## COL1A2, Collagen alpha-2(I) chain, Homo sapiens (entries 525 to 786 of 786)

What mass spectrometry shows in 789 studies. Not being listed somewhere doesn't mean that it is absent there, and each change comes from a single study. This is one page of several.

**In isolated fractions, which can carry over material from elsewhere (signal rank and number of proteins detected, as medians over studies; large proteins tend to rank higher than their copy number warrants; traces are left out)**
- blood plasma, perchloric acid-soluble fraction [no. 110 of 660 (1 study)]
- induced pluripotent stem cells, culture medium [no. 180 of 1600 (1 study)]
- cerebrospinal fluid, bead-enriched fraction [no. 140 of 880 (1 study)]
- pancreatic cells, culture medium [no. 92 of 370 (1 study)]
- cerebrospinal fluid, depleted of abundant proteins [no. 180 of 1500 (2 studies, 170 to 200)]
- subventricular zone, extracellular matrix [no. 130 of 700 (1 study)]
- ascites, depleted of abundant proteins [no. 100 of 420 (1 study)]
- SW1353 cells, ribosomes [no. 100 of 360 (1 study)]
- neutrophils, neutrophil extracellular traps [no. 140 of 640 (1 study)]
- cerebrospinal fluid, extracellular vesicles [no. 200 of 1300 (1 study)]
- vascular smooth muscle cells, extracellular vesicles [no. 270 of 2300 (2 studies, 9 to 540)]
- foreskin fibroblasts, nucleus [no. 450 of 4500 (1 study)]
- aorta, whole extract [no. 240 of 1200 (1 study)]
- amniotic fluid, extracellular vesicles [no. 410 of 3400 (3 studies, 300 to 600)]
- MIA PaCa-2 cells, cell surface [no. 270 of 1300 (1 study)]
- lung, soluble fraction [no. 360 of 2300 (1 study)]
- HUVEC, culture medium [no. 430 of 3100 (1 study)]
- colorectal cancer organoids, culture medium [no. 480 of 3700 (1 study)]
- IMR-90 cells, insoluble fraction [no. 710 of 7300 (1 study)]
- glioblastoma cells, mitochondria-associated membranes [no. 740 of 7500 (1 study)]
- MDA-MB-231 cells, culture medium [no. 490 of 3000 (1 study)]
- HF-TERT fibroblasts, cell surface (Homo sapiens with human cytomegalovirus) [no. 380 of 1700 (1 study)]
- IMR-90 cells, soluble fraction [no. 780 of 7100 (1 study)]
- aorta, heparin cation exchange peak [no. 430 of 1900 (1 study)]
- BxPC-3 cells, culture medium [no. 520 of 2600 (1 study)]
- angular gyrus, sarkosyl-insoluble fraction [no. 890 of 7500 (1 study)]
- urine, extracellular vesicles [no. 540 of 2800 (2 studies, 390 to 700)]
- A549 cells, late endosomes (Homo sapiens with Influenza A virus) [no. 890 of 7200 (1 study)]
- blood plasma, depleted of abundant proteins [no. 570 of 2600 (4 studies, 260 to 1500)]
- THP-1 cells, culture medium [no. 500 of 2000 (1 study)]
- BJ fibroblasts, protein aggregates [no. 440 of 1500 (1 study)]
- liver, low-speed pellet [no. 740 of 3600 (1 study)]
- HBEC34-KT cells, culture medium [no. 960 of 5000 (1 study)]
- metastatic melanoma tissue, extracellular vesicles [no. 1100 of 6000 (1 study)]
- KM12L4a cells, culture medium [no. 730 of 2700 (1 study)]
- fibroblasts, cytosol [no. 1200 of 6100 (1 study)]
- fibroblasts, cytosol (Homo sapiens with Murine respirovirus) [no. 1300 of 5900 (1 study)]
- brain white matter, myelin [no. 1300 of 4600 (1 study)]

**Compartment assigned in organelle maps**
- endoplasmic reticulum (UniProt gives secreted and extracellular space) [MRC-5 cells, HFFF2 cells, fibroblasts]

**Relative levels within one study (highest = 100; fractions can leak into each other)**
- central nervous system cancer cell lines 100, bone cancer cell lines 36, thyroid cancer cells 32, endometrium cancer cell lines 12, down to autonomic ganglia cancer cell lines 5
- BT-549 cells 100, HCC1569 cells 10, HCC1937 cells 8, HCC1187 cells 8, down to MCF7 cells 6
- BT-549 cells 100, MDA-MB-453 cells 10, HCC1937 cells 10, SUM185PE cells 9, down to MDA-MB-468 cells 8
- foreskin fibroblasts 100, embryoid bodies 11, induced pluripotent stem cells 7
- foreskin fibroblasts 100, embryoid bodies 17, embryonic stem cells 14
- foreskin fibroblasts 100, embryoid bodies 18, embryonic stem cells 14
- RPMI-7951 cells 100, A375 cells 21, G-361 cells 16, SH-4 cells 11, down to SK-MEL-1 cells 3
- foreskin fibroblasts 100, 2102Ep cells 2
- spinal cord 100, cerebellar cortex 55, cerebral cortex 8
- iPSC-derived endothelial cells 100, induced pluripotent stem cells 13
- fractions of trophectoderm stem cells: whole 100, nanovesicles 71, extracellular vesicles 27
- skull 100, pelvis 2, vertebra 1
- white adipose tissue 100, stromal vascular fraction 13, adipocytes 10
- SNU-182 cells 100, SNU-387 cells 27, HLE cells 8, HLF cells 2, down to Hep3B cells 1
- LPS141 cells 100, NCI-H1975 cells 53
- cancer-associated fibroblasts culture medium 100, colorectal cancer cell lines culture medium 14, lung cancer cell lines culture medium 12, pancreatic cancer cell lines culture medium 11
- astrocytes 100, GIN28 cells 47, GIN8 cells 37, GIN31 cells 25
- pancreatic stellate cells 100, PANC-1 and stellate cell co-culture 14
- pancreatic stellate cells 100, PANC-1 and stellate cell co-culture 22
- gastric tumor stroma 100, gastric tumor tissue immune cells 32, gastric tumor tissue 4
- fractions of neural stem cells: cytosol 100, whole 72, nucleus 17
- fractions of aorta: heparin cation exchange peak 100, whole extract 45, anion exchange late peak 8

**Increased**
- human 1BR3-hTERT immortalized fibroblasts; 6 Gy irradiation (48 h) vs untreated, in PBRM1 knockout cells: 1.7x (n=2)
- human A673 Ewing sarcoma cells with doxycycline-inducible EWSR1-FLI1 shRNA; doxycycline-induced EWSR1-FLI1 knockdown vs untreated: 2.3x (n=3)
- human ASC/TERT1 adipose-derived mesenchymal stem cells carrying an empty vector; osteogenic induction for 14 days vs growth medium (day 0), mock control cells: 2.2x (n=3)
- human ASC/TERT1 adipose-derived mesenchymal stem cells carrying a control shRNA vector; osteogenic induction for 14 days vs growth medium (day 0), control shRNA cells: 1.7x (n=3)
- extracellular vesicles from conditioned medium of human bone marrow mesenchymal stromal cells vs extracellular vesicles prepared from unconditioned platelet lysate-supplemented culture medium; active MSC-EV preparations vs platelet lysate EV control: 24x (n=3)
- human BT-549 breast cancer cells vs human MCF-10A breast epithelial cells; BT-549 triple-negative breast cancer cells vs non-tumorigenic MCF-10A cells: 7.1x (n=9)
- engineered cardiac microtissues from human embryonic stem cell-derived cardiomyocytes and fibroblasts; hESC-macrophage engraftment vs no macrophages, day 14: 1.6x (n=9)
- human carotid artery tissue; atheromatous plaque vs healthy artery: quantified only in Atheroma (n=5)
- chondrocytes freshly isolated from knee cartilage of people with osteoarthritis; high-grade (degraded) vs low-grade (intact) cartilage from the same patients: 1.6x (n=68)
- brain microvessels isolated from post-mortem human cortex; development group (neonates and infants) vs children and adults: 3.3x (n=10)
- colorectal carcinoma tissue vs colorectal adenoma tissue; colorectal cancer vs adenoma: 3x (n=30)
- conditioned basal media from primary human coronary artery smooth muscle cells; wild-type anastellin (30 µM, 24 h) vs untreated: 2.5x (n=3)
- conditioned basal media from primary human coronary artery smooth muscle cells; L37AY40A mutant anastellin (30 µM, 24 h) vs untreated: 4.1x (n=3)
- embryoid bodies differentiated from human hi12 iPSCs vs human hi12 induced pluripotent stem cells; embryoid bodies vs iPSCs: 1.6x (n=3)
- esophageal epithelial biopsies from adults; eosinophilic esophagitis vs healthy control: 1.8x (n=10)
- human HAP1 cells; USP18 knockout vs wild type, both treated with IFN: quantified only in KO + IFN (n=3)
- human HAP1 cells; IFNα2a vs untreated, in USP18 knockout: 1.8x (n=3)
- human IMR90 lung fibroblasts; replicative senescent vs proliferative cells: 1.6x (n=4)
- human iPSC-derived NGN2-induced glutamatergic neurons; differentiation time point 10 vs time point 1: 3.5x (n=2)
- H9 human embryonic stem cells differentiating into induced neurons by NGN2 induction; day 4 vs day 0 of neuronal differentiation: 15x (n=2)
- H9 human embryonic stem cells differentiating into induced neurons by NGN2 induction; day 6 vs day 0 of neuronal differentiation: 5.8x (n=2)
- H9 human embryonic stem cells differentiating into induced neurons by NGN2 induction; day 8 vs day 0 of neuronal differentiation: 1.3x (n=2)
- decellularized extracellular matrix deposited by iPSC-derived cardiac fibroblasts; pro-fibrotic conditions (no bFGF, higher seeding density) vs control (bFGF): 3.2x (n=3)
- human iPSC-derived cardiomyocytes; day 60 vs day 5 of maturation, wild type: 17x (n=3)
- human iPSC-derived cardiomyocytes; day 60 vs day 5 of maturation, cTnC D65A mutant: 47x (n=3)
- human iPSC-derived endothelial cells vs human induced pluripotent stem cells; iPSC-derived endothelial cells (day 21) vs undifferentiated iPSCs: 7.2x (n=3)
- human induced pluripotent stem cells differentiated into keratinocytes in culture; day 17 of differentiation vs day 0: 17x (n=5)
- human Ff-I01 iPSCs differentiated into hepatocyte-like cells in 2D culture; day 13 of differentiation vs day 0 iPSCs: 3.6x (n=3)
- human Ff-I01 iPSCs differentiated into hepatocyte-like cells in 2D culture; day 17 of differentiation vs day 0 iPSCs: 3.8x (n=2)
- human Ff-I01 iPSCs differentiated into hepatocyte-like cells in 2D culture; day 21 of differentiation vs day 0 iPSCs: 2.1x (n=3)
- human Jurkat T cells; activation for 6 h vs unstimulated: 1.7x (n=3)
- formalin-fixed paraffin-embedded kidney transplant biopsies from patients; T-cell-mediated rejection vs stable graft function control: 8.5x (n=5, technical repeats)
- formalin-fixed paraffin-embedded kidney transplant biopsies from patients; polyomavirus BK nephropathy vs stable graft function control: 5x (n=5, technical repeats)
- kidney organoids differentiated from human induced pluripotent stem cells; day 34 vs day 22 of differentiation: 8.7x (n=3)
- immortalized human KM155C25 skeletal muscle satellite cells; differentiation day 2 (48 h) vs proliferating myoblasts (day -1): 1.7x (n=3)
- immortalized human KM155C25 skeletal muscle satellite cells; differentiation day 3 (72 h) vs proliferating myoblasts (day -1): 2x (n=3)
- immortalized human KM155C25 skeletal muscle satellite cells; differentiation day 4 (96 h) vs proliferating myoblasts (day -1): 2.1x (n=3)
- left ventricular myocardial tissue of human adults; aortic valve stenosis vs mitral valve regurgitation: 1.9x (n=17)
- RIPA-soluble protein fraction of human liver tissue; severe alcohol-related hepatitis vs healthy liver: 8.2x (n=11)
- RIPA-soluble protein fraction of human liver tissue; alcohol-related cirrhosis vs healthy liver: 5.1x (n=11)
- RIPA-insoluble protein fraction of human liver tissue; severe alcohol-related hepatitis vs healthy liver: 3.1x (n=11)
- conditioned medium of human LX-2 hepatic stellate cell line; TGF-β1 vs untreated: 2.2x (n=4)
- laser-microdissected cells from FFPE lymph node tissue of a patient with composite lymphoma; classical Hodgkin lymphoma cells vs germinal centre B cells: 2.2x (n=4, technical repeats)
- primary human myotubes differentiated in culture from skeletal muscle myoblasts in serum-free medium; IGF1 supplementation vs none, day 8 of differentiation: 1.6x (n=4)
- primary human myotubes differentiated in culture from skeletal muscle myoblasts in serum-free medium; day 10 vs day 1 of differentiation, without IGF1: 2x (n=4)
- primary human myotubes differentiated in culture from skeletal muscle myoblasts in serum-free medium; day 10 vs day 1 of differentiation, with IGF1: 9.3x (n=4)
- conditioned medium of immortalized Duchenne muscular dystrophy human myotubes; TGFb1 (20 ng/ml, 5 h) vs untreated, both with control siRNA: 2.6x (n=3)
- conditioned medium of immortalized Duchenne muscular dystrophy human myotubes; TGFb1 (20 ng/ml, 5 h) vs untreated, both with SETDB1 knockdown: 1.8x (n=3)
- human high-grade serous ovarian cancer cells; BCL2 inhibitor (72 h) vs DMSO: 1.7x (n=3)
- formalin-fixed paraffin-embedded pancreas tissue from people; acinar cell carcinoma vs normal: 2.4x (n=9)
- formalin-fixed paraffin-embedded pancreas tissue from people; pancreatic ductal adenocarcinoma vs normal: 4.6x (n=9)
- human POE Ewing sarcoma cells with doxycycline-inducible EWSR1-FLI1 shRNA; doxycycline-induced EWSR1-FLI1 knockdown vs untreated: 1.6x (n=3)
- laser-microdissected cells from formalin-fixed prostate tissue of a patient with signet ring cell carcinoma; signet ring carcinoma cells vs non-cancerous epithelial cells: 3x (n=3)
- human SEM B-cell acute lymphoblastic leukemia cells carrying an auxin-inducible degron on CTCF; CTCF degradation by IAA (48 h) vs untreated: 1.3x (n=3)
- human SK-ES-1 Ewing sarcoma cells with doxycycline-inducible EWSR1-FLI1 shRNA; doxycycline-induced EWSR1-FLI1 knockdown vs untreated: 1.6x (n=3)
- human TC-32 Ewing sarcoma cells with doxycycline-inducible EWSR1-FLI1 shRNA; doxycycline-induced EWSR1-FLI1 knockdown vs untreated: 1.6x (n=3)
- formalin-fixed paraffin-embedded testis biopsies from men with azoospermia; Sertoli cell only syndrome vs obstructive azoospermia with normal spermatogenesis: 2.9x (n=9)
- human THP-1 cells; Semliki Forest virus infection vs mock: 1.8x (n=4)
- human THP-1 monocytic cells; 40 nM bis-HTE-dd-cGAMP for 18 h vs untreated: 1.7x (n=4)
- PMA-differentiated human THP-1 macrophages; MVA infection (12 h) vs mock-infected (12 h): 3x (n=2)
- PMA-differentiated human THP-1 macrophages; MVA infection with cytosine arabinoside (12 h) vs mock-infected (12 h): 3.7x (n=2)
- PMA-differentiated human THP-1 macrophages vs human THP-1 cells; PMA-differentiated M0 macrophages vs undifferentiated THP-1 monocytes: 1.8x (n=3)
- uterine fibroid tissue from women undergoing surgery vs uterine myometrium tissue from women undergoing surgery for uterine fibroids; fibroid vs myometrium: 1.7x (n=39)
- laser-microdissected formalin-fixed post-mortem human brain tissue; MS chronic inactive lesion vs control white matter: 11x (n=3)
- laser-microdissected formalin-fixed post-mortem human brain tissue; MS chronic inactive lesion vs MS periplaque white matter: 3.7x (n=3)
- secreted proteins in culture medium of human WI-26 fibroblasts; GRASP55 knockout vs wild type: 1.9x (n=4)

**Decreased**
- conditioned medium of human adipocytes differentiated in culture from adipose-derived stem cells; HSL siRNA knockdown vs control GFP siRNA: 1.9x (n=8)
- adrenal gland tissue from children; adrenocortical tumour vs normal adrenal tissue: 6.6x (n=32)
- albumin-depleted amniotic fluid from pregnant women; about 26 weeks vs about 20 weeks of gestation: 2.6x (n=7)
- albumin-depleted amniotic fluid from pregnant women; about 31-33 weeks vs about 20 weeks of gestation: 2.9x (n=7)
- blood plasma of infants; biliary atresia vs healthy controls: 2.1x (n=9)
- serum from infants in a mother-infant cohort; 12 months of age vs 3 months of age: 2.7x (n=22)
- concentrated conditioned medium of human bone marrow-derived multipotent stromal cells cultured in serum-free medium; CHIR99021 vs untreated: 1.8x (n=4)
- concentrated conditioned medium of human bone marrow-derived multipotent stromal cells cultured in serum-free medium; CHIR99021 plus IFN-gamma vs untreated: 2x (n=4)
- concentrated conditioned medium of human bone marrow-derived multipotent stromal cells cultured in serum-free medium; CHIR99021 plus IFN-gamma vs IFN-gamma alone: 2.3x (n=4)
- cultured human bone marrow mesenchymal stem cells; ischemia vs 20% oxygen: 4.9x (n=3)
- surgically resected breast tissue from patients with triple-negative breast cancer; triple-negative breast tumor vs matched adjacent non-tumor tissue: 1.8x (n=9)
- laser-capture microdissected lobular epithelium and peri-lobular stroma from breast tissue of premenopausal women; ulipristal acetate (12 weeks) vs before treatment: 2.1x (n=4)
- human CHLA-25 Ewing sarcoma cells with doxycycline-inducible EWSR1-ERG shRNA; doxycycline-induced EWSR1-ERG knockdown vs untreated: 2x (n=3)
- extracellular vesicles isolated from the interstitium of human colon tissue; colon tumour vs non-tumour mucosa: 3.9x (n=10)
- colon tissue from colorectal cancer patients; colorectal cancer tumor vs adjacent normal tissue: 3.9x (n=45)
- primary human coronary artery smooth muscle cells; osteogenic medium vs normal medium, day 14: 3.6x (n=3)
- 10-week cortical organoids differentiated from human induced pluripotent stem cells vs human induced pluripotent stem cells (UCLiOO017-A-1 line); cortical organoids (IDMA medium) vs undifferentiated iPSCs: quantified only in iPSC (n=3)
- human dermal fibroblasts; DTT vs untreated: 4.4x (n=3)
- secreted proteins in serum-free culture supernatant of primary human dermal fibroblasts; P2 + P5 peptides vs untreated: 2.5x (n=3)
- adipocytes differentiated in culture from stromal vascular fraction cells of human subcutaneous adipose tissue; rosiglitazone vs solvent control: 4x (n=7)
- normal human epidermal keratinocytes cultured from neonatal foreskin; Q-VD-OPh vs DMSO vehicle: quantified only in DMSO vehicle (n=3)
- human fibroblast cells; Sendai virus (8 h) vs uninfected: 1.3x (n=2)
- nuclear fraction of primary human foreskin fibroblasts; HSV-1 RF (3 h) vs mock: 5.2x (n=3)
- human gingival fibroblasts cultured in vitro; HSV-1 infection 36 h vs 0 h: 4x (n=3)
- human gingival fibroblasts cultured in vitro; HSV-1 infection 48 h vs 0 h: 4x (n=3)
- human gingival fibroblasts cultured in vitro; HSV-1 infection 72 h vs 0 h: 3.4x (n=3)
- human HFF-1 foreskin fibroblasts; HCMV infection (48 h) vs mock, in wild-type cells: 9.4x (n=4)
- human HFF-1 foreskin fibroblasts; HCMV infection (72 h) vs mock, in wild-type cells: 14x (n=4)
- human HFF-1 foreskin fibroblasts; HCMV infection (48 h) vs mock, in ZAP knockout cells: 10x (n=4)
- human HFF-1 foreskin fibroblasts; HCMV infection (72 h) vs mock, in ZAP knockout cells: 18x (n=4)
- human HFF-1 foreskin fibroblast cells; monkeypox virus infection (12 h) vs mock infection (12 h): 3x (n=5)
- human HFF-1 foreskin fibroblast cells; monkeypox virus infection (24 h) vs mock infection (24 h): 32x (n=5)
- human HFFF-TERT fibroblasts; vaccinia virus 6 h vs 18 h mock: 2x (n=3)
- human HFFF-TERT fibroblasts; vaccinia virus 8 h vs 18 h mock: 2.3x (n=3)
- human HFFF-TERT fibroblasts; vaccinia virus 12 h vs 18 h mock: 3.3x (n=3)
- human HFFF-TERT fibroblasts; vaccinia virus 18 h vs 18 h mock: 4.1x (n=3); this study has 2 more such comparisons
- human HFFF-TERT fibroblasts, cell-surface glycoprotein enrichment; vaccinia virus infection (18 h) vs mock: 1.8x (n=2)
- human HFFF-TERT telomerase-immortalised foreskin fibroblasts; MVA infection (4 h) vs mock-infected: 2.4x (n=2)
- human HFFF-TERT telomerase-immortalised foreskin fibroblasts; MVA infection (8 h) vs mock-infected: 3.9x (n=2)
- human HFFF-TERT telomerase-immortalised foreskin fibroblasts; MVA infection (12 h) vs mock-infected: 4.9x (n=2)
- human HFFF-TERT telomerase-immortalised foreskin fibroblasts; MVA infection (18 h) vs mock-infected: 4.3x (n=2)
- human HFFF-TERT telomerase-immortalised foreskin fibroblasts; MVA infection with cytosine arabinoside (18 h) vs mock-infected: 4.7x (n=2)
- human HMC3 microglial cells; narciclasine (24 h) vs DMSO: 30x (n=3)
- human HMC3 microglial cells; Torin2 (24 h) vs DMSO: 21x (n=3)
- proliferative early-passage human IMR90 lung fibroblasts; Inflachromene (5 days) vs untreated: 2.8x (n=3)
- proliferative early-passage human IMR90 lung fibroblasts; hydrogen peroxide (2 h, lysed 24 h later) vs untreated: 3.7x (n=3)
- human IMR90 lung fibroblasts; 8 uM Bortezomib (4 h) vs untreated, proliferative cells: 2.6x (n=4)
- human IMR90 lung fibroblasts; 8 uM Bortezomib (4 h) vs untreated, senescent cells: 2.7x (n=4)
- H9 human embryonic stem cells differentiating into induced neurons by NGN2 induction; day 1 vs day 0 of neuronal differentiation: 1.8x (n=2)
- H9 human embryonic stem cells differentiating into induced neurons by NGN2 induction; day 10 vs day 0 of neuronal differentiation: 1.5x (n=2)
- H9 human embryonic stem cells differentiating into induced neurons by NGN2 induction; day 12 vs day 0 of neuronal differentiation: 2.3x (n=2)
- human iPSC-derived cells carrying doxycycline-inducible NGN2, cultured feeder-free; day 7 of neuronal induction vs undifferentiated iPSCs: quantified only in iPSC (n=3)
- human iPSC-derived cells carrying doxycycline-inducible NGN2, cultured feeder-free; day 14 of neuronal induction vs undifferentiated iPSCs: quantified only in iPSC (n=3)
- human induced pluripotent stem cells 201B7 vs human dermal fibroblasts HDF1388 in culture; iPSC 201B7 vs parental dermal fibroblasts: 41x (n=3)
- human induced pluripotent stem cells differentiated into keratinocytes in culture; passage 0 vs day 17 of differentiation: 1.5x (n=5)
- culture medium of human kidney PDGFRβ+ mesenchymal cells; TGF-β1 (48 h) vs untreated: 1.9x (n=3)
- culture medium of human kidney PDGFRβ+ mesenchymal cells; TGF-β1 (72 h) vs untreated: 2x (n=3)
- culture medium of human kidney PDGFRβ+ mesenchymal cells; TGF-β1 (96 h) vs untreated: 2.6x (n=3)
- fresh-frozen tumour tissue from patients with liver or bile duct cancers; hepatocellular carcinoma vs intrahepatic cholangiocarcinoma on normal liver: 5.6x (n=6)
- serum-free culture medium of human MDA-MB-231 breast cancer cells; palbociclib (7 days) vs DMSO: 1.5x (n=3)
- human MIA PaCa-2 pancreatic cancer cells; JPH203 vs untreated: 1.4x (n=3)
- primary human myotubes differentiated in culture from skeletal muscle myoblasts in serum-free medium; IGF1 supplementation vs none, day 1 of differentiation: 2.9x (n=4)
- human NCI-H1944 lung adenocarcinoma cells; IFN-γ (24 h) vs no IFN-γ, both with PTP4A1 siRNA: 2x (n=3)
- prostate tissue from men after radical prostatectomy; prostate cancer (all five grades pooled) vs benign prostatic hyperplasia: 6.6x (n=5)
- primary proximal tubular epithelial cells cultured from human kidney; hypoxia (1% O2, 24 h) vs normoxia (20% O2, 24 h): 1.3x (n=3)
- human induced pluripotent stem cell-derived retinal pigment epithelium monolayers; 12 h after enzymatic dissociation vs undissociated monolayer: 2.6x (n=3)
- human induced pluripotent stem cell-derived retinal pigment epithelium monolayers; 48 h after enzymatic dissociation vs undissociated monolayer: 2.7x (n=3)
- in vitro differentiated human SGBS adipocytes; rosiglitazone vs DMSO (8 days): 1.6x (n=3)
- in vitro differentiated human SGBS adipocytes; 10 µM TBBPA vs DMSO (8 days): 3.4x (n=4)
- human SH-SY5Y neuroblastoma cells; differentiation for 10 days vs undifferentiated, wild type: quantified only in WT undifferentiated (n=3)
- skin biopsies of human volunteers and psoriasis patients; psoriatic lesional skin vs healthy skin: 4.4x (n=5)
- full-thickness skin biopsies from leg wounds of healthy older adults; 2 days after wounding vs 1 day after wounding: 2x (n=14)
- full-thickness skin biopsies from leg wounds of healthy older adults; 7 days after wounding vs 1 day after wounding: 2.3x (n=14)
- human SK-N-SH neuroblastoma cells; Japanese encephalitis virus infection vs mock: 5.2x (n=3)
- sonicate fluid from arthroplasty components removed at revision surgery from people; periprosthetic joint infection vs non-infectious arthroplasty failure: 2x (n=24)
- human T-5H-FC#1 myxoid liposarcoma model cells transduced with lentiviral shRNA, grown as adherent monolayer cultures; GPX1 shRNA knockdown vs non-targeting control shRNA: 1.8x (n=3)
- culture supernatant of human THP-1 cells; TNF plus cycloheximide (4 h) vs before treatment: 1.9x (n=4)
- culture supernatant of human THP-1 cells; TNF plus cycloheximide (24 h) vs before treatment: 3.8x (n=4)
- human naive pluripotent stem cells differentiated in 2D culture toward trophectoderm; 2% DMSO vs N2B27 medium without DMSO: 2.5x
- trophoblast organoids derived from human trophoblast stem cells; BAP1 overexpression vs control: 1.7x (n=3)
- human UM-Chor1 chordoma cells expressing Cas9; TBXT-inhibiting DARPin D4 vs control DARPin E3_5, both with non-targeting sgRNA: quantified only in control (n=3)
- tissue-engineered human veins; reconditioning with whole blood vs decellularized: 2x (n=15)
- human WPMY-1 prostate stromal cells; miR-141 overexpression vs scrambled control: 2.5x (n=3)

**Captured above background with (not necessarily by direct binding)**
- pull-downs with NeutrAvidin beads from lysates of human bone marrow stromal cells; sHA1 pull-down vs biotin alone: 2.7x (n=5)
- pull-downs with NeutrAvidin beads from lysates of human bone marrow stromal cells; 6psHA pull-down vs biotin alone: 2x (n=5)
- pull-downs with NeutrAvidin beads from lysates of human bone marrow stromal cells; ppsHA pull-down vs biotin alone: 3.2x (n=5)
- human cerebrospinal fluid peptides in the flow-through of mixed-mode anion exchange glycopeptide enrichment; nanoparticle set A enrichment vs no nanoparticles: 8.8x (n=2)
- engineered vascular tissues (fibrin-based 3D hydrogels) from primary human aortic smooth muscle cells, deglycosylated; guanidine-extracted ECM-enriched fraction vs tissue lysis buffer soluble fraction: 9.9x (n=7)
- streptavidin pull-downs from human primary fibroblasts expressing PRSS35-BirA-HA; PRSS35-BirA-HA induced with doxycycline vs uninduced vehicle control: quantified only in Dox PRSS35-BirA (n=3)
- streptavidin pull-downs of biotinylated proteins from human MRC-5/hTERT lung fibroblasts expressing TurboID fusions; IFNAR1-TurboID vs Lyn11-GFP-TurboID, no IFN-α2: 17x (n=2)
- streptavidin pull-downs of biotinylated proteins from human MRC-5/hTERT lung fibroblasts expressing TurboID fusions; IFNAR1-TurboID vs Lyn11-GFP-TurboID, both with IFN-α2 for 20 min: 6.3x (n=3)
- streptavidin pull-downs of biotinylated proteins from human MRC-5/hTERT lung fibroblasts expressing TurboID fusions; IFNAR1-TurboID vs Lyn11-GFP-TurboID, both with IFN-α2 for 60 min: 7.5x (n=3)

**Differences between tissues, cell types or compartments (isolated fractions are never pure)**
- Homo sapiens; embryonal carcinoma cells vs foreskin fibroblasts: 42x lower (n=3)
- Homo sapiens A549 cells; late vs early endosomes, infected without amphotericin B: 2.3x higher (n=3)
- guanidine-HCl extracts of thoracic aortic aneurysm tissue from patients; anion exchange early peak vs protein extract: 8.3x lower (n=3)
- guanidine-HCl extracts of thoracic aortic aneurysm tissue from patients; anion exchange late peak vs protein extract: 5.2x lower (n=4)
- Homo sapiens ascites; EV-rich SEC fraction vs bulk protein SEC fraction: 26x higher (n=12)
- archival FFPE triple-negative breast cancer tissue, laser-microdissected cellular neighborhoods; immune-enriched vs tumor-enriched cellular neighborhood: 14x lower (n=4)
- Homo sapiens culture medium; CAF secretome vs colorectal cancer cell secretome: 7.9x higher (n=9)
- Homo sapiens; cancer-associated fibroblasts vs cancer cell lines: 90x higher (n=3)
- Homo sapiens cardiac progenitor cells extracellular vesicles; P1 subpopulation vs unfractionated bulk sEVs: 25x lower (n=4)
- Homo sapiens cardiac progenitor cells extracellular vesicles; P2 subpopulation vs unfractionated bulk sEVs: 2x higher (n=4)
- Homo sapiens cardiac progenitor cells extracellular vesicles; P3 subpopulation vs unfractionated bulk sEVs: 2.8x lower (n=4)
- small extracellular vesicles from human cardiac progenitor cell cultures, SEC-separated; P1 vs P2 subpopulation: 49x lower (n=4)
- small extracellular vesicles from human cardiac progenitor cell cultures, SEC-separated; P3 vs P2 subpopulation: 6.2x lower (n=4)
- Homo sapiens cerebrospinal fluid; extracellular vesicles vs input CSF: 2.7x higher (n=2, technical repeats)
- Homo sapiens extracellular vesicles; cerebrospinal fluid vs blood plasma, medulloblastoma patients: 2x higher (n=3)
- Homo sapiens; cultured fibroblasts vs cultured keratinocytes: 9.2x higher (n=5)
- Homo sapiens; embryonic stem cells vs foreskin fibroblasts: quantified only in Fibroblasts (n=3)
- laser-microdissected epithelial cells from human fallopian tube lesions and high-grade serous carcinoma; FOXJ1-positive vs FOXJ1-negative epithelium: 2.7x lower (n=25)
- Homo sapiens; fibroblasts vs embryonic stem cells: 9.4x higher (n=3)
- Homo sapiens; fibroblastic focus vs adjacent alveoli: 5.8x higher (n=6)
- laser-capture microdissected formalin-fixed lung tissue from humans; fibroblastic foci vs IPF alveoli: 9.3x higher (n=12)
- Homo sapiens; fibroblasts vs iPSCs: 15x higher (n=3)
- Homo sapiens; foreskin fibroblasts vs H9 embryonic stem cells: 7x higher (n=3)
- Homo sapiens; foreskin fibroblasts vs HS980 embryonic stem cells: 6.9x higher (n=3)
- Homo sapiens; tumor cell regions vs cancer-associated fibroblast regions: 27x lower (n=3)
- Homo sapiens; hepatic stellate cells vs hepatocytes: 1500x higher (n=3)
- Homo sapiens iPSC-derived cortical neurons; neurites vs somata, wild-type ZNF804A: 3.3x lower (n=5)
- Homo sapiens; liver sinusoidal endothelial cells vs hepatocytes: 56x higher (n=3)
- laser-microdissected formalin-fixed paraffin-embedded lung sections from people with idiopathic pulmonary fibrosis; blood vessels vs alveoli: 7.3x higher (n=3)
- serum-free conditioned medium of human MRC5 lung fibroblasts; extracellular vesicle fraction vs soluble factor fraction: 5.5x higher (n=5)
- human neural stem cells; nucleus vs whole cell input: 4.4x lower (n=4)
- human neural stem cells; nucleus vs cytosol: 6.1x lower (n=4)
- Homo sapiens; islets vs exocrine tissue, non-pregnant: 2.1x lower (n=6)
- Homo sapiens; stroma vs tumor epithelium: 12x higher (n=15)
- Homo sapiens; skull vs pelvis: 53x higher (n=15)
- Homo sapiens; skull vs vertebra: 55x higher (n=15)
- Homo sapiens; tumor cell compartment vs stroma compartment, primary tumor: 13x lower (n=12)
- Homo sapiens; subacromial bursa vs supraspinatus tendon: 2.7x lower (n=7)
- Homo sapiens; fibroblast-like synoviocytes vs mesenchymal stromal cells: 4.3x lower (n=5)
- Homo sapiens trophectoderm stem cells; extracellular vesicles vs whole cell lysate: 3x lower (n=6)
- Homo sapiens; whole adipose tissue vs stromal vascular fraction: 5x higher (n=7)
- laser-microdissected formalin-fixed post-mortem human brain tissue; white matter vs cortex in control brain: 15x higher (n=3)